# Xenopus tropicalis lmnb1 Lamin B1

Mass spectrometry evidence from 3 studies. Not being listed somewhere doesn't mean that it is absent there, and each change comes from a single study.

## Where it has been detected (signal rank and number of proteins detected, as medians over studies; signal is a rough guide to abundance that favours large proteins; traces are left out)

- toe tip with claw: no. 65 of 2100 (1 study)
- stratum corneum: no. 59 of 290 (1 study)
- toe tip: no. 240 of 2300 (1 study)
- back skin: no. 400 of 2100 (1 study)

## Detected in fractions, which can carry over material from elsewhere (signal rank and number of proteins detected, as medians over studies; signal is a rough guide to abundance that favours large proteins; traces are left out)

- skin, stratum corneum: no. 260 of 1200 (1 study)

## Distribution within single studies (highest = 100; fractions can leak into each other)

- toe tip with claw 100, toe tip 23, back skin 14

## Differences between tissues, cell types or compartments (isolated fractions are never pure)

- clawed inner toe tips vs back skin — Xenopus tropicalis — 6.9-fold higher (n=3)